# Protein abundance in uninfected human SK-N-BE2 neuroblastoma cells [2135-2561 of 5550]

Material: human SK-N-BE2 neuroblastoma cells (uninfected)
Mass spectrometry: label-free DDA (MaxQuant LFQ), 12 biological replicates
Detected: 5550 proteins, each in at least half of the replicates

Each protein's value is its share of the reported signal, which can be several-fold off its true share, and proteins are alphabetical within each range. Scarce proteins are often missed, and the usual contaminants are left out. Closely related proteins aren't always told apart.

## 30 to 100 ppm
AARS2 (Alanine--tRNA ligase, mitochondrial) [Q5JTZ9]
ABI2 (Abl interactor 2) [Q9NYB9]
ABLIM1 (Actin-binding LIM protein 1) [O14639]
ACOT13 (Acyl-coenzyme A thioesterase 13) [Q9NPJ3]
ADISSP (Adipose-secreted signaling protein) [Q9GZN8]
ADRM1 (Proteasomal ubiquitin receptor ADRM1) [Q16186]
AGPAT5 (1-acyl-sn-glycerol-3-phosphate acyltransferase epsilon) [Q9NUQ2]
AK4 (Adenylate kinase 4, mitochondrial) [P27144]
AKAP8L (A-kinase anchor protein 8-like) [Q9ULX6]
ANKHD1 (Ankyrin repeat and KH domain-containing protein 1) [Q8IWZ3]
ANLN (Anillin) [Q9NQW6]
ANO6 (Anoctamin-6) [Q4KMQ2]
APIP (Methylthioribulose-1-phosphate dehydratase) [Q96GX9]
ARF5 (ADP-ribosylation factor 5) [P84085]
ARHGAP1 (Rho GTPase-activating protein 1) [Q07960]
ARHGEF12 (Rho guanine nucleotide exchange factor 12) [Q9NZN5]
ARMC1 (Armadillo repeat-containing protein 1) [Q9NVT9]
ARPC4 (Actin-related protein 2/3 complex subunit 4) [P59998]
ARPP19 (cAMP-regulated phosphoprotein 19) [P56211]
AS3MT (Arsenite methyltransferase) [Q9HBK9]
ASPH (Aspartyl/asparaginyl beta-hydroxylase) [Q12797]
ATL1 (Atlastin-1) [Q8WXF7]
ATP2C1 (Calcium-transporting ATPase type 2C member 1) [P98194]
ATP5F1D (ATP synthase F(1) complex subunit delta, mitochondrial) [P30049]
ATP5F1E/ATP5F1EP2 (ATP synthase F(1) complex subunit epsilon, mitochondrial) [P56381]
ATP5ME (ATP synthase F(0) complex subunit e, mitochondrial) [P56385]
ATP5MK (ATP synthase F(0) complex subunit k, mitochondrial) [Q96IX5]
ATP6V0C (V-type proton ATPase 16 kDa proteolipid subunit c) [P27449]
ATP6V1C1 (V-type proton ATPase subunit C 1) [P21283]
ATXN2 (Ataxin-2) [Q99700]
AUP1 (Lipid droplet-regulating VLDL assembly factor AUP1) [Q9Y679]
BACC1 (BPTF-associated chromatin complex component 1) [Q8IXM2]
BAX (Apoptosis regulator BAX) [Q07812]
BCKDHA (2-oxoisovalerate dehydrogenase subunit alpha, mitochondrial) [P12694]
BCL7A (B-cell CLL/lymphoma 7 protein family member A) [Q4VC05]
BID (BH3-interacting domain death agonist) [P55957]
BMI1 (Polycomb complex protein BMI-1) [P35226]
BRCC3 (Lys-63-specific deubiquitinase BRCC36) [P46736]
BROX (BRO1 domain-containing protein BROX) [Q5VW32]
BTAF1 (TATA-binding protein-associated factor 172) [O14981]
BUD13 (BUD13 homolog) [Q9BRD0]
BUD31 (Protein BUD31 homolog) [P41223]
C9orf78 (Splicing factor C9orf78) [Q9NZ63]
CAMK2D (Calcium/calmodulin-dependent protein kinase type II subunit delta) [Q13557]
CAMK4 (Calcium/calmodulin-dependent protein kinase type IV) [Q16566]
CAMKV (CaM kinase-like vesicle-associated protein) [Q8NCB2]
CAMSAP2 (Calmodulin-regulated spectrin-associated protein 2) [Q08AD1]
CAPN2 (Calpain-2 catalytic subunit) [P17655]
CAST (Calpastatin) [P20810]
CBX8 (Chromobox protein homolog 8) [Q9HC52]
CD99 (CD99 antigen) [P14209]
CDC27 (Cell division cycle protein 27 homolog) [P30260]
CDC40 (Pre-mRNA-processing factor 17) [O60508]
CDCA8 (Borealin) [Q53HL2]
CDIPT (CDP-diacylglycerol--inositol 3-phosphatidyltransferase) [O14735]
CDK5 (Cyclin-dependent kinase 5) [Q00535]
CENPB (Major centromere autoantigen B) [P07199]
CERS2 (Ceramide synthase 2) [Q96G23]
CFAP20 (Cilia- and flagella-associated protein 20) [Q9Y6A4]
CFDP1 (Craniofacial development protein 1) [Q9UEE9]
CGGBP1 (CGG triplet repeat-binding protein 1) [Q9UFW8]
CIT (Citron Rho-interacting kinase) [O14578]
CLCC1 (Chloride channel CLIC-like protein 1) [Q96S66]
CLTB (Clathrin light chain B) [P09497]
CMAS (N-acylneuraminate cytidylyltransferase) [Q8NFW8]
CNTFR (Ciliary neurotrophic factor receptor subunit alpha) [P26992]
COASY (Bifunctional coenzyme A synthase) [Q13057]
COPS8 (COP9 signalosome complex subunit 8) [Q99627]
COQ5 (2-methoxy-6-polyprenyl-1,4-benzoquinol methylase, mitochondrial) [Q5HYK3]
COQ9 (Ubiquinone biosynthesis protein COQ9, mitochondrial) [O75208]
CPD (Carboxypeptidase D) [O75976]
CPOX (Oxygen-dependent coproporphyrinogen-III oxidase, mitochondrial) [P36551]
CPSF4 (Cleavage and polyadenylation specificity factor subunit 4) [O95639]
CPVL (Probable serine carboxypeptidase CPVL) [Q9H3G5]
CRABP1 (Cellular retinoic acid-binding protein 1) [P29762]
CREB1 (Cyclic AMP-responsive element-binding protein 1) [P16220]
CRK (Adapter molecule crk) [P46108]
CSK (Tyrosine-protein kinase CSK) [P41240]
CSNK1A1/CSNK1A1L (Casein kinase I isoform alpha) [P48729]
CTDSPL2 (CTD small phosphatase-like protein 2) [Q05D32]
CTNNA2 (Catenin alpha-2) [P26232]
CTPS2 (CTP synthase 2) [Q9NRF8]
CTSC (Dipeptidyl peptidase 1) [P53634]
CUX1 (Homeobox protein cut-like 1) [P39880]
DBR1 (Lariat debranching enzyme) [Q9UK59]
DCHS1 (Protocadherin-16) [Q96JQ0]
DCPS (m7GpppX diphosphatase) [Q96C86]
DDX31 (ATP-dependent DNA helicase DDX31) [Q9H8H2]
DDX49 (Probable ATP-dependent RNA helicase DDX49) [Q9Y6V7]
DENR (Density-regulated protein) [O43583]
DERL1 (Derlin-1) [Q9BUN8]
DHPS (Deoxyhypusine synthase) [P49366]
DHX38 (Pre-mRNA-splicing factor ATP-dependent RNA helicase PRP16) [Q92620]
DHX40 (Probable ATP-dependent RNA helicase DHX40) [Q8IX18]
DHX57 (Putative ATP-dependent RNA helicase DHX57) [Q6P158]
DLG1 (Disks large homolog 1) [Q12959]
DNAJC13 (DnaJ homolog subfamily C member 13) [O75165]
DPH5 (Diphthine methyl ester synthase) [Q9H2P9]
DPP7 (Dipeptidyl peptidase 2) [Q9UHL4]
DPP9 (Dipeptidyl peptidase 9) [Q86TI2]
DSP (Desmoplakin) [P15924]
DTD1 (D-aminoacyl-tRNA deacylase 1) [Q8TEA8]
DYNLL2 (Dynein light chain 2, cytoplasmic) [Q96FJ2]
ECH1 (Delta(3,5)-Delta(2,4)-dienoyl-CoA isomerase, mitochondrial) [Q13011]
EED (Polycomb protein EED) [O75530]
EHMT1 (Histone-lysine N-methyltransferase EHMT1) [Q9H9B1]
EHMT2 (Histone-lysine N-methyltransferase EHMT2) [Q96KQ7]
EIF4EBP1 (Eukaryotic translation initiation factor 4E-binding protein 1) [Q13541]
EIF4G3 (Eukaryotic translation initiation factor 4 gamma 3) [O43432]
ELAVL2 (ELAV-like protein 2) [Q12926]
ELMOD2 (ELMO domain-containing protein 2) [Q8IZ81]
ELP3 (Elongator complex protein 3) [Q9H9T3]
EMILIN1 (EMILIN-1) [Q9Y6C2]
ENY2 (Transcription and mRNA export factor ENY2) [Q9NPA8]
EP400 (E1A-binding protein p400) [Q96L91]
EPB41L1 (Band 4.1-like protein 1) [Q9H4G0]
ERAL1 (GTPase Era, mitochondrial) [O75616]
EXOSC5 (Exosome complex component RRP46) [Q9NQT4]
EXOSC7 (Exosome complex component RRP42) [Q15024]
FADS1 (Acyl-CoA (8-3)-desaturase) [O60427]
FAM136A (Protein FAM136A) [Q96C01]
FAM98A (Protein FAM98A) [Q8NCA5]
FECH (Ferrochelatase, mitochondrial) [P22830]
FHL2 (Four and a half LIM domains protein 2) [Q14192]
FIS1 (Mitochondrial fission 1 protein) [Q9Y3D6]
FKBP7 (Peptidyl-prolyl cis-trans isomerase FKBP7) [Q9Y680]
FLYWCH2 (FLYWCH family member 2) [Q96CP2]
FMR1 (Fragile X messenger ribonucleoprotein 1) [Q06787]
FOXK1 (Forkhead box protein K1) [P85037]
FRG1 (Protein FRG1) [Q14331]
GABARAPL2 (Gamma-aminobutyric acid receptor-associated protein-like 2) [P60520]
GADD45GIP1 (Large ribosomal subunit protein mL64) [Q8TAE8]
GAL (Galanin peptides) [P22466]
GALK1 (Galactokinase) [P51570]
GALNT2 (Polypeptide N-acetylgalactosaminyltransferase 2) [Q10471]
GATA3 (Trans-acting T-cell-specific transcription factor GATA-3) [P23771]
GATC (Glutamyl-tRNA(Gln) amidotransferase subunit C, mitochondrial) [O43716]
GBE1 (1,4-alpha-glucan-branching enzyme) [Q04446]
GDPD1 (Lysophospholipase D GDPD1) [Q8N9F7]
GEMIN4 (Gem-associated protein 4) [P57678]
GINS4 (DNA replication complex GINS protein SLD5) [Q9BRT9]
GIPC1 (PDZ domain-containing protein GIPC1) [O14908]
GNAI1 (Guanine nucleotide-binding protein G(i) subunit alpha-1) [P63096]
GNE (Bifunctional UDP-N-acetylglucosamine 2-epimerase/N-acetylmannosamine kinase) [Q9Y223]
GNL1 (Guanine nucleotide-binding protein-like 1) [P36915]
GNS (N-acetylglucosamine-6-sulfatase) [P15586]
GOPC (Golgi-associated PDZ and coiled-coil motif-containing protein) [Q9HD26]
GPX7 (Glutathione peroxidase 7) [Q96SL4]
GRWD1 (Glutamate-rich WD repeat-containing protein 1) [Q9BQ67]
GSK3B (Glycogen synthase kinase-3 beta) [P49841]
GSS (Glutathione synthetase) [P48637]
GSTT2B/GSTT2 (Glutathione S-transferase theta-2B) [P0CG30]
GTF2F1 (General transcription factor IIF subunit 1) [P35269]
HAND2 (Heart- and neural crest derivatives-expressed protein 2) [P61296]
HDGFL3 (Hepatoma-derived growth factor-related protein 3) [Q9Y3E1]
HERC2 (E3 ubiquitin-protein ligase HERC2) [O95714]
HIKESHI (Protein Hikeshi) [Q53FT3]
HIRIP3 (HIRA-interacting protein 3) [Q9BW71]
HMG20A (High mobility group protein 20A) [Q9NP66]
HSPA14 (Heat shock 70 kDa protein 14) [Q0VDF9]
HSPBP1 (Hsp70-binding protein 1) [Q9NZL4]
IDH3G (Isocitrate dehydrogenase [NAD] subunit gamma, mitochondrial) [P51553]
IFIT5 (Interferon-induced protein with tetratricopeptide repeats 5) [Q13325]
ILK (Scaffold protein ILK) [Q13418]
ILKAP (Integrin-linked kinase-associated serine/threonine phosphatase 2C) [Q9H0C8]
IMP3 (U3 small nucleolar ribonucleoprotein protein IMP3) [Q9NV31]
IMP4 (U3 small nucleolar ribonucleoprotein protein IMP4) [Q96G21]
INTS4 (Integrator complex subunit 4) [Q96HW7]
INTS7 (Integrator complex subunit 7) [Q9NVH2]
INTS9 (Integrator complex subunit 9) [Q9NV88]
IPO11 (Importin-11) [Q9UI26]
IPO8 (Importin-8) [O15397]
IST1 (IST1 homolog) [P53990]
ISY1 (Pre-mRNA-splicing factor ISY1 homolog) [Q9ULR0]
KAT7 (Histone acetyltransferase KAT7) [O95251]
KCTD12 (BTB/POZ domain-containing protein KCTD12) [Q96CX2]
KIDINS220 (Kinase D-interacting substrate of 220 kDa) [Q9ULH0]
KIF14 (Kinesin-like protein KIF14) [Q15058]
KIFBP (KIF-binding protein) [Q96EK5]
KIFC1 (Kinesin-like protein KIFC1) [Q9BW19]
LAMC1 (Laminin subunit gamma-1) [P11047]
LDAH (Lipid droplet-associated hydrolase) [Q9H6V9]
LEMD2 (LEM domain-containing protein 2) [Q8NC56]
LRBA (Lipopolysaccharide-responsive and beige-like anchor protein) [P50851]
LRRC40 (Leucine-rich repeat-containing protein 40) [Q9H9A6]
LSM14A (Protein LSM14 homolog A) [Q8ND56]
LZIC (Protein LZIC) [Q8WZA0]
MAD1L1 (Mitotic spindle assembly checkpoint protein MAD1) [Q9Y6D9]
MAGED2 (Melanoma-associated antigen D2) [Q9UNF1]
MAP1S (Microtubule-associated protein 1S) [Q66K74]
MARCHF5 (E3 ubiquitin-protein ligase MARCHF5) [Q9NX47]
MAX (Protein max) [P61244]
MAZ (Myc-associated zinc finger protein) [P56270]
MBLAC2 (Acyl-coenzyme A thioesterase MBLAC2) [Q68D91]
MCAT (Malonyl-CoA-acyl carrier protein transacylase, mitochondrial) [Q8IVS2]
MCCC1 (Methylcrotonoyl-CoA carboxylase subunit alpha, mitochondrial) [Q96RQ3]
MCRIP1 (Mapk-regulated corepressor-interacting protein 1) [C9JLW8]
MECP2 (Methyl-CpG-binding protein 2) [P51608]
MED1 (Mediator of RNA polymerase II transcription subunit 1) [Q15648]
MEIS2 (Homeobox protein Meis2) [O14770]
MEPCE (7SK snRNA methylphosphate capping enzyme) [Q7L2J0]
METAP2 (Methionine aminopeptidase 2) [P50579]
METTL3 (N(6)-adenosine-methyltransferase catalytic subunit METTL3) [Q86U44]
MFF (Mitochondrial fission factor) [Q9GZY8]
MGA (MAX gene-associated protein) [Q8IWI9]
MGST3 (Glutathione S-transferase 3, mitochondrial) [O14880]
MIA2 (Melanoma inhibitory activity protein 2) [Q96PC5]
MIX23 (Protein MIX23) [Q4VC31]
MLH1 (DNA mismatch repair protein Mlh1) [P40692]
MMAB (Corrinoid adenosyltransferase MMAB) [Q96EY8]
MMS19 (MMS19 nucleotide excision repair protein homolog) [Q96T76]
MMTAG2 (Multiple myeloma tumor-associated protein 2) [Q9BU76]
MORC2 (ATPase MORC2) [Q9Y6X9]
MORF4L1 (Mortality factor 4-like protein 1) [Q9UBU8]
MOV10 (Helicase MOV-10) [Q9HCE1]
MPC2 (Mitochondrial pyruvate carrier 2) [O95563]
MPDU1 (Mannose-P-dolichol utilization defect 1 protein) [O75352]
MPRIP (Myosin phosphatase Rho-interacting protein) [Q6WCQ1]
MRPL10 (Large ribosomal subunit protein uL10m) [Q7Z7H8]
MRPL17 (Large ribosomal subunit protein bL17m) [Q9NRX2]
MRPL21 (Large ribosomal subunit protein bL21m) [Q7Z2W9]
MRPL22 (Large ribosomal subunit protein uL22m) [Q9NWU5]
MRPL40 (Large ribosomal subunit protein mL40) [Q9NQ50]
MRPL41 (Large ribosomal subunit protein mL41) [Q8IXM3]
MRPL43 (Large ribosomal subunit protein mL43) [Q8N983]
MRPL48 (Large ribosomal subunit protein mL48) [Q96GC5]
MRPL58 (Large ribosomal subunit protein mL62) [Q14197]
MRPS18A (Large ribosomal subunit protein mL66) [Q9NVS2]
MRPS18B (Small ribosomal subunit protein mS40) [Q9Y676]
MRPS2 (Small ribosomal subunit protein uS2m) [Q9Y399]
MRPS25 (Small ribosomal subunit protein mS25) [P82663]
MRPS26 (Small ribosomal subunit protein mS26) [Q9BYN8]
MRPS5 (Small ribosomal subunit protein uS5m) [P82675]
MSI1 (RNA-binding protein Musashi homolog 1) [O43347]
MTA3 (Metastasis-associated protein MTA3) [Q9BTC8]
MTCH1 (Mitochondrial carrier homolog 1) [Q9NZJ7]
MTOR (Serine/threonine-protein kinase mTOR) [P42345]
MYO1C (Unconventional myosin-Ic) [O00159]
MYT1 (Myelin transcription factor 1) [Q01538]
NAA25 (N-alpha-acetyltransferase 25, NatB auxiliary subunit) [Q14CX7]
NBN (Nibrin) [O60934]
NCAM2 (Neural cell adhesion molecule 2) [O15394]
NCAPD3 (Condensin-2 complex subunit D3) [P42695]
NCOR1 (Nuclear receptor corepressor 1) [O75376]
NDC1 (Nucleoporin NDC1) [Q9BTX1]
NDUFA12 (NADH dehydrogenase [ubiquinone] 1 alpha subcomplex subunit 12) [Q9UI09]
NDUFA2 (NADH dehydrogenase [ubiquinone] 1 alpha subcomplex subunit 2) [O43678]
NDUFB4 (NADH dehydrogenase [ubiquinone] 1 beta subcomplex subunit 4) [O95168]
NDUFC2/NDUFC2-KCTD14 (NADH dehydrogenase [ubiquinone] 1 subunit C2) [O95298]
NDUFS5 (NADH dehydrogenase [ubiquinone] iron-sulfur protein 5) [O43920]
NDUFS6 (NADH dehydrogenase [ubiquinone] iron-sulfur protein 6, mitochondrial) [O75380]
NDUFS7 (NADH dehydrogenase [ubiquinone] iron-sulfur protein 7, mitochondrial) [O75251]
NDUFS8 (NADH dehydrogenase [ubiquinone] iron-sulfur protein 8, mitochondrial) [O00217]
NDUFV3 (NADH dehydrogenase [ubiquinone] flavoprotein 3, mitochondrial) [P56181]
NELFCD (Negative elongation factor C/D) [Q8IXH7]
NELFE (Negative elongation factor E) [P18615]
NEMF (Ribosome quality control complex subunit NEMF) [O60524]
NFIC (Nuclear factor 1 C-type) [P08651]
NFXL1 (NF-X1-type zinc finger protein NFXL1) [Q6ZNB6]
NIPSNAP2 (Protein NipSnap homolog 2) [O75323]
NMD3 (60S ribosomal export protein NMD3) [Q96D46]
NOP9 (Nucleolar protein 9) [Q86U38]
NSD2 (Histone-lysine N-methyltransferase NSD2) [O96028]
NSDHL (Sterol-4-alpha-carboxylate 3-dehydrogenase, decarboxylating) [Q15738]
NSUN5 (28S rRNA (cytosine-C(5))-methyltransferase) [Q96P11]
NTMT1 (N-terminal Xaa-Pro-Lys N-methyltransferase 1) [Q9BV86]
NUDT1 (Oxidized purine nucleoside triphosphate hydrolase) [P36639]
NUP37 (Nucleoporin Nup37) [Q8NFH4]
NVL (Nuclear valosin-containing protein-like) [O15381]
ORC3 (Origin recognition complex subunit 3) [Q9UBD5]
OSBPL1A (Oxysterol-binding protein-related protein 1) [Q9BXW6]
OSTC (Oligosaccharyltransferase complex subunit OSTC) [Q9NRP0]
PARN (Poly(A)-specific ribonuclease PARN) [O95453]
PCBD1 (Pterin-4-alpha-carbinolamine dehydratase) [P61457]
PCYOX1L (Prenylcysteine oxidase 1-like) [Q8NBM8]
PDCD6 (Programmed cell death protein 6) [O75340]
PDLIM1 (PDZ and LIM domain protein 1) [O00151]
PDPR (Pyruvate dehydrogenase phosphatase regulatory subunit, mitochondrial) [Q8NCN5]
PELO (Protein pelota homolog) [Q9BRX2]
PFDN1 (Prefoldin subunit 1) [O60925]
PFKL (ATP-dependent 6-phosphofructokinase, liver type) [P17858]
PGM2L1 (Glucose 1,6-bisphosphate synthase) [Q6PCE3]
PGM3 (Phosphoacetylglucosamine mutase) [O95394]
PHPT1 (14 kDa phosphohistidine phosphatase) [Q9NRX4]
PI4K2A (Phosphatidylinositol 4-kinase type 2-alpha) [Q9BTU6]
PIGS (GPI-anchor transamidase component PIGS) [Q96S52]
PLCB1 (1-phosphatidylinositol 4,5-bisphosphate phosphodiesterase beta-1) [Q9NQ66]
PLS3 (Plastin-3) [P13797]
PM20D2 (Xaa-Arg dipeptidase) [Q8IYS1]
PNMA2 (Paraneoplastic antigen Ma2) [Q9UL42]
PNPO (Pyridoxine-5'-phosphate oxidase) [Q9NVS9]
POFUT1 (GDP-fucose protein O-fucosyltransferase 1) [Q9H488]
POLE3 (DNA polymerase epsilon subunit 3) [Q9NRF9]
POLR1B (DNA-directed RNA polymerase I subunit RPA2) [Q9H9Y6]
POLR1G (DNA-directed RNA polymerase I subunit RPA34) [O15446]
POLR2G (DNA-directed RNA polymerase II subunit RPB7) [P62487]
PPIE (Peptidyl-prolyl cis-trans isomerase E) [Q9UNP9]
PPIL4 (Peptidyl-prolyl cis-trans isomerase-like 4) [Q8WUA2]
PPM1A (Protein phosphatase 1A) [P35813]
PPP1CC (Serine/threonine-protein phosphatase PP1-gamma catalytic subunit) [P36873]
PPP2R1B (Serine/threonine-protein phosphatase 2A 65 kDa regulatory subunit A beta isoform) [P30154]
PPP4R2 (Serine/threonine-protein phosphatase 4 regulatory subunit 2) [Q9NY27]
PRCC (Proline-rich protein PRCC) [Q92733]
PRCP (Lysosomal Pro-X carboxypeptidase) [P42785]
PRKCA (Protein kinase C alpha type) [P17252]
PRP4K (Serine/threonine-protein kinase PRP4 homolog) [Q13523]
PSMD9 (26S proteasome non-ATPase regulatory subunit 9) [O00233]
PSME4 (Proteasome activator complex subunit 4) [Q14997]
PSMG1 (Proteasome assembly chaperone 1) [O95456]
PTCD1 (Pentatricopeptide repeat-containing protein 1, mitochondrial) [O75127]
PYM1 (Partner of Y14 and mago) [Q9BRP8]
QNG1 (Queuosine 5'-phosphate N-glycosylase/hydrolase) [Q5T6V5]
QPRT (Nicotinate-nucleotide pyrophosphorylase [carboxylating]) [Q15274]
RAB35 (Ras-related protein Rab-35) [Q15286]
RAB4A (Ras-related protein Rab-4A) [P20338]
RABGAP1 (Rab GTPase-activating protein 1) [Q9Y3P9]
RABL6 (Rab-like protein 6) [Q3YEC7]
RALA (Ras-related protein Ral-A) [P11233]
RBBP6 (E3 ubiquitin-protein ligase RBBP6) [Q7Z6E9]
RBM26 (RNA-binding protein 26) [Q5T8P6]
RBM27 (RNA-binding protein 27) [Q9P2N5]
RBPJ (Recombining binding protein suppressor of hairless) [Q06330]
RCOR1 (REST corepressor 1) [Q9UKL0]
RER1 (Protein RER1) [O15258]
REXO4 (RNA exonuclease 4) [Q9GZR2]
RHOB (Rho-related GTP-binding protein RhoB) [P62745]
RHOT1 (Mitochondrial Rho GTPase 1) [Q8IXI2]
RIOX1 (Ribosomal oxygenase 1) [Q9H6W3]
RMDN3 (Regulator of microtubule dynamics protein 3) [Q96TC7]
RNASEH2A (Ribonuclease H2 subunit A) [O75792]
RPF1 (Ribosome production factor 1) [Q9H9Y2]
RPS6KA3 (Ribosomal protein S6 kinase alpha-3) [P51812]
RRAS2 (Ras-related protein R-Ras2) [P62070]
RRP8 (Ribosomal RNA-processing protein 8) [O43159]
RSU1 (Ras suppressor protein 1) [Q15404]
SAMD1 (Sterile alpha motif domain-containing protein 1) [Q6SPF0]
SAP30BP (SAP30-binding protein) [Q9UHR5]
SCAF4 (SR-related and CTD-associated factor 4) [O95104]
SCCPDH (Saccharopine dehydrogenase-like oxidoreductase) [Q8NBX0]
SCLY (Selenocysteine lyase) [A0A0A0MQU4]
SCPEP1 (Retinoid-inducible serine carboxypeptidase) [Q9HB40]
SDCBP (Syntenin-1) [O00560]
SEC11A (Signal peptidase complex catalytic subunit SEC11A) [P67812]
SEC16A (Protein transport protein Sec16A) [O15027]
SEC23IP (SEC23-interacting protein) [Q9Y6Y8]
SEC24B (Protein transport protein Sec24B) [O95487]
SENP3 (Sentrin-specific protease 3) [Q9H4L4]
SEPTIN3 (Neuronal-specific septin-3) [Q9UH03]
SEPTIN5 (Septin-5) [Q99719]
SERPINB6 (Serpin B6) [P35237]
SFSWAP (Splicing factor, suppressor of white-apricot homolog) [Q12872]
SH3GLB1 (Endophilin-B1) [Q9Y371]
SIGMAR1 (Sigma non-opioid intracellular receptor 1) [Q99720]
SLC10A4 (Sodium/bile acid cotransporter 4) [Q96EP9]
SLC2A1 (Solute carrier family 2, facilitated glucose transporter member 1) [P11166]
SLK (STE20-like serine/threonine-protein kinase) [Q9H2G2]
SMAD5 (Mothers against decapentaplegic homolog 5) [Q99717]
SMAP (Small acidic protein) [O00193]
SMARCAD1 (SWI/SNF-related matrix-associated actin-dependent regulator of chromatin subfamily A containing DEAD/H box 1) [Q9H4L7]
SNX3 (Sorting nexin-3) [O60493]
SNX6 (Sorting nexin-6) [Q9UNH7]
SNX9 (Sorting nexin-9) [Q9Y5X1]
SORBS2 (Sorbin and SH3 domain-containing protein 2) [O94875]
SPTLC1 (Serine palmitoyltransferase 1) [O15269]
SRC (Proto-oncogene tyrosine-protein kinase Src) [P12931]
SREK1 (Splicing regulatory glutamine/lysine-rich protein 1) [Q8WXA9]
STAMBP (STAM-binding protein) [O95630]
STAU2 (Double-stranded RNA-binding protein Staufen homolog 2) [Q9NUL3]
STOM (Stomatin) [P27105]
SUZ12 (Polycomb protein SUZ12) [Q15022]
TACC2 (Transforming acidic coiled-coil-containing protein 2) [O95359]
TAOK1 (Serine/threonine-protein kinase TAO1) [Q7L7X3]
TCF4 (Transcription factor 4) [P15884]
TERF2 (Telomeric repeat-binding factor 2) [Q15554]
TFB2M (Dimethyladenosine transferase 2, mitochondrial) [Q9H5Q4]
THOC3 (THO complex subunit 3) [Q96J01]
THOC6 (THO complex subunit 6) [Q86W42]
THUMPD1 (THUMP domain-containing protein 1) [Q9NXG2]
TIMM50 (Mitochondrial import inner membrane translocase subunit TIM50) [Q3ZCQ8]
TK1 (Thymidine kinase, cytosolic) [P04183]
TLE3 (Transducin-like enhancer protein 3) [Q04726]
TM9SF2 (Transmembrane 9 superfamily member 2) [Q99805]
TMCO1 (Calcium load-activated calcium channel) [Q9UM00]
TMED2 (Transmembrane emp24 domain-containing protein 2) [Q15363]
TOR1AIP2 (Torsin-1A-interacting protein 2) [Q8NFQ8]
TOX4 (TOX high mobility group box family member 4) [O94842]
TRIM24 (Transcription intermediary factor 1-alpha) [O15164]
TRMT5 (tRNA (guanine(37)-N(1))-methyltransferase) [Q32P41]
TRMT6 (tRNA (adenine(58)-N(1))-methyltransferase non-catalytic subunit TRM6) [Q9UJA5]
TSG101 (Tumor susceptibility gene 101 protein) [Q99816]
TSPYL5 (Testis-specific Y-encoded-like protein 5) [Q86VY4]
TSR1 (Pre-rRNA-processing protein TSR1 homolog) [Q2NL82]
TST (Thiosulfate sulfurtransferase) [Q16762]
TTN (Titin) [Q8WZ42]
TWF1 (Twinfilin-1) [Q12792]
TXNDC17 (Thioredoxin domain-containing protein 17) [Q9BRA2]
TXNRD2 (Thioredoxin reductase 2, mitochondrial) [Q9NNW7]
UBA6 (Ubiquitin-like modifier-activating enzyme 6) [A0AVT1]
UBAP2 (Ubiquitin-associated protein 2) [Q5T6F2]
UBE2C (Ubiquitin-conjugating enzyme E2 C) [O00762]
UBE2M (NEDD8-conjugating enzyme Ubc12) [P61081]
UBQLN2 (Ubiquilin-2) [Q9UHD9]
UBR7 (Putative E3 ubiquitin-protein ligase UBR7) [Q8N806]
UNC45A (Protein unc-45 homolog A) [Q9H3U1]
UROD (Uroporphyrinogen decarboxylase) [P06132]
USP15 (Ubiquitin carboxyl-terminal hydrolase 15) [Q9Y4E8]
USP24 (Ubiquitin carboxyl-terminal hydrolase 24) [Q9UPU5]
USP36 (Ubiquitin carboxyl-terminal hydrolase 36) [Q9P275]
USP47 (Ubiquitin carboxyl-terminal hydrolase 47) [Q96K76]
UTP25 (U3 small nucleolar RNA-associated protein 25 homolog) [Q68CQ4]
UTP3 (Something about silencing protein 10) [Q9NQZ2]
VEZF1 (Vascular endothelial zinc finger 1) [Q14119]
VPS26A (Vacuolar protein sorting-associated protein 26A) [O75436]
VPS4A (Vacuolar protein sorting-associated protein 4A) [Q9UN37]
WAPL (Wings apart-like protein homolog) [Q7Z5K2]
WASHC5 (WASH complex subunit 5) [Q12768]
WDR47 (WD repeat-containing protein 47) [O94967]
WRNIP1 (ATPase WRNIP1) [Q96S55]
YEATS4 (YEATS domain-containing protein 4) [O95619]
YME1L1 (ATP-dependent zinc metalloprotease YME1L1) [Q96TA2]
YTHDC1 (YTH domain-containing protein 1) [Q96MU7]
ZC2HC1A (Zinc finger C2HC domain-containing protein 1A) [Q96GY0]
ZEB1 (Zinc finger E-box-binding homeobox 1) [P37275]
ZMYM2 (Zinc finger MYM-type protein 2) [Q9UBW7]
ZNF462 (Zinc finger protein 462) [Q96JM2]
ZPR1 (Zinc finger protein ZPR1) [O75312]
ZRANB2 (Zinc finger Ran-binding domain-containing protein 2) [O95218]